Proteins in enriched small extracellular vesicles from non-demented human prefrontal cortex after papain dissociation

Pooled frozen prefrontal cortex (Brodmann areas 8/9) from non-demented donors was digested with papain, a broad-specificity cysteine protease, to release brain-derived fluid. Vesicles were separated by size-exclusion chromatography and ultracentrifugation, and this fraction is enriched in small vesicles of 150 nm or less. Papain can also trim proteins on the vesicle surface.

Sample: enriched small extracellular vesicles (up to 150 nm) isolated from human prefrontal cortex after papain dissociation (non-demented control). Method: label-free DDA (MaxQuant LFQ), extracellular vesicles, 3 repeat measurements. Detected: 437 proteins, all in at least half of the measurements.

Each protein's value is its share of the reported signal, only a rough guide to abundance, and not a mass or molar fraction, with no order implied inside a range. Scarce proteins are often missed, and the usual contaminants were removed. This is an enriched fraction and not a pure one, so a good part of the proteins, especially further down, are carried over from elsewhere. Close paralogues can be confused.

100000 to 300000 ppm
VCAN

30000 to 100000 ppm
GPM6A
HAPLN2
NCAN

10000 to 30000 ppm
ANXA6
ATP1A3
BASP1
GAPDH
GNAO1
GPM6B
HAPLN1
HAPLN4
THY1

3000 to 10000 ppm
ACAN
ACTB
ALDOA
ALDOC
ANXA5
ATP1A1
ATP1A2
ATP1B1
BCAN
CD59
CD81
CD9
CLTC
CNTN1
DPYSL2
ENO1
ENO2
GDI1
GNB1
H4C1
HSPA8
NCAM1
PKM
PLP1
S100A8
S100A9
SPTBN1
STXBP1
SYT1
TPM3
TUBA1B
TUBB2A/TUBB2B

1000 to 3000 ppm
ACTN2
ANXA2/ANXA2P2
ARG1
ATP2B1
CADM3
CALM3/CALM2/CALM1
CKB
CNP
COL4A2
DPYSL3
DSP
ENPP6
FTH1
GAP43
GNAI2
GNB2
GOT1
GPI
HSP90AA1
IGHG1
IGSF8
JUP
LDHA
LDHB
MBP
MDH1
MYH2
MYH3
MYH4
MYL11
NDRG2
NPEPPS
NPTN
PEBP1
PGK1
PRDX1
PRDX6
PRRT2
PYGB
SLC1A2
SLC1A3
SLC3A2
SLC44A2
SNAP25
SPTAN1
STX1B
SYP
TNR
TPI1
TUBB4B
VAMP2
VCP
VSNL1
YWHAE

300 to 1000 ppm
AHCYL1
AK1
ALDH1L1
ALDH7A1
ANXA1
ANXA11
ANXA7
AQP4
ARF1/ARF3
ATP1B2
ATP2A2/ATP2A3
ATP2B2
ATP2B4
ATP5F1B
ATP6V0A1
ATP6V0D1
ATP6V1A
ATP6V1B2
AZGP1
BLMH
BSG
C4A
CA2
CACNA2D1
CADM4
CAND1
CAT
CBR1
CD200
CD38
CD47
CD82
CDC42
CFL1
CNDP2
CNTNAP1
COL4A1
CPNE3
CPNE6
CRMP1
CSPG5
CTSD
DDAH1
DNAJC5
DPP6
EEF1A1P5/EEF1A1
F3
FABP5
FBN1
FSCN1
FTL
GDA
GDI2
GFAP
GGCT
GLUD1/GLUD2
GLUL
GNAI1
GNAQ
GNAS
GNG12
GNG2
GNG7
GSN
GSTP1
H2BC26/H2BC21/H2BC3/…
HEPACAM
HSPA1B/HSPA1A
IGKC
LANCL1
LGALS3BP
LYZ
MDH2
MOG
NAPA
NAPB
NCAM2
NFASC
NHERF1
NME2/NME1
OPCML
PGAM1
PGM1
PPIA
PPP3CA
PRDX2
PSAT1
PYGM
QDPR
RAB14
RAB2A
RAB3A
RAB6A/RAB6B
RAB7A
RAC1/RAC3/RAC2
RALA
RAP1B/RAP1BL
RHOA/RHOC
S100A1
S100B
SELENBP1
SEPTIN7
SIRPA/SIRPB1
SLC44A1
SOD1
SRI
STOM
STX1A
SYN1
TALDO1
TF
TINAGL1
TKT
TPM1
TTN
TTYH1
UBA1
UCHL1
YWHAG
YWHAZ

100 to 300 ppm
A2M
ACO2
ACOT7
ACTR3
ADAM10
AHCY
AKR1A1
ALDH2
ALDH9A1
AMPH
ANK2
ANXA4
AP2A1
AP2B1
APEH
APOD
AQP1
ARHGDIA
ATP5F1A
ATP6V1C1
ATP6V1H
C3
CA1
CADM2
CAMK2A
CAP1
CAPZA2
CAPZB
CNRIP1
CNTFR
CRYM
CSRP1
CYB5R3
CYFIP2/CYFIP1
DNM1L
DPP10
EEF1A2
EIF4A2
EPB41L3
EPHX1
ESD
FBXO2
GNG3
GOT2
GSTM2
GSTM3
GSTO1
HAL
HBD
HK1
HPRT1
HSP90AB1
HSPA4
HSPA5
IGHA1
ITGB1
KRAS
LGALS1
LGALS7
MAP1B
MAPK1
MAPT
MARCKS
MYH9/MYH14/MYH11
NCCRP1
NCDN
NEFM
NRN1
NT5E
NTM
ORM1
OTUB1
PACSIN1
PARK7
PDCD6
PFKM
PFN1
PGD
PHGDH
PKP1
PLCB1
PLEC
PLPP3
PPP2R1A
PRNP
PSAP
PSMA7
PSMB2
PTGFRN
PTPRZ1
RAB11B/RAB11A
RAB1A/RAB1B/RAB1C
RAB3C
RAB5B/RAB5A
RAN
RFTN2
RHOB
RHOG
RPL18
RTN1
RTN4
S100A14
SCRN1
SEPTIN11
SEPTIN2
SEPTIN8
SIRT2
SKP1
SLC17A7
SLC1A4
SLC4A4
SLC6A1
SNAP91
ST13P4/ST13/ST13P5
SYN2
TPPP
TUBA1A/TUBA3D/TUBA3C/…
TUBA4A
TUBB
TUBB3
TUBB4A
UGP2
VDAC1
VDAC2
YWHAH
YWHAQ

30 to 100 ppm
ADD1
ADD3
AGL
ALAD
ALCAM
ALDH4A1
ALDH6A1
ALOXE3
AP2M1
APOE
ARPC1A
ASAH1
ATP1B3
ATP6V1D
ATP6V1E1
BIN1
CAPZA1
CCT8
CD99L2
CDH13
CKMT1A
CTNND2
DDB1
DYNC1H1
EEF1G
EPHA4
FLOT2
GNAZ
GNB4
GNG4
GNPDA1
GRM3
GSR
HLA-B
HP
HPCAL1
HSPA12A
HSPA2
HSPA9
HSPB1
HSPG2
HSPH1
IGHM
IMPA1
ITGAV
KBTBD11
LAMB2
LAMC1
LAMP2
LAP3
MAOA
MYADM
NAXE
NCALD
NRCAM
NSF
OMG
PADI2
PAICS
PAK1
PCBP1
PDXP
PEA15
PEPD
PLSCR4
PLXNA1/PLXNA4/PLXNA3
PNP
POF1B
PRKACA/PRKACB
PRKAR2B
PSMA5
PSMB3
PTPA
RAB18
RAP1GDS1
RAP2A/RAP2C
RNH1
RPL6
RPS8
RPSA
SLC4A1
SOD2
SYNJ1
TAGLN3
TMT1A
UBE2N
VAT1
VPS35

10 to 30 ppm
EHD3/EHD1
HARS1
MAT2A
NAPG

Brain extracellular matrix proteins lead the list, with versican, HAPLN2, neurocan, HAPLN1 and brevican near the top. The tetraspanins CD81 and CD9 and the GPI-anchored protein CD59, which are classic small-vesicle markers, are detected. The neutrophil proteins S100A8 and S100A9 point to blood cells in the tissue. The three replicates are technical repeats of one pooled sample from four donors.